# Surfactant protein C (Sftpc), Mus musculus

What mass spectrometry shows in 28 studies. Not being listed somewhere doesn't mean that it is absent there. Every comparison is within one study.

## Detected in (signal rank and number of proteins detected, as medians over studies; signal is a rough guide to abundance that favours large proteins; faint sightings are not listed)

lung	#920 of 5700 (19 studies, middle half 610 to 1200)
bronchoalveolar lavage fluid	#1100 of 1900 (2 studies, 400 to 1800)
alveolar type 2 cells	#1600 of 3700 (1 study)
lung neutrophils	#2300 of 3800 (1 study)
lung tumor	#2800 of 5500 (1 study)

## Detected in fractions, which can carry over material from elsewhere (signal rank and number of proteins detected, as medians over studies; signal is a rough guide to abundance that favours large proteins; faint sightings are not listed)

lung, integral membranes	#270 of 2200 (1 study)
lung, extracellular vesicles	#300 of 2600 (1 study)
lung, nuclear extract	#1700 of 7400 (1 study)

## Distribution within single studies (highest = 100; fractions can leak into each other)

lung 100

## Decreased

LPS plus insulin vs saline control — lung of adult male C57BL/6 mice — quantified only in control (n=3)
bleomycin vs saline, in Vcan heterozygous mice — lung tissue of mice — 1.8× (n=3)
bleomycin (21 days) vs PBS, in wild type — lung of adult C57BL/6J mice — 1.4× (n=3)

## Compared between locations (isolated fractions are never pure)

lung vs kidney — Mus musculus — quantified only in lung (n=3)
lung vs liver, ZT7 — Mus musculus nuclear extract — quantified only in Lung ZT7 (n=3)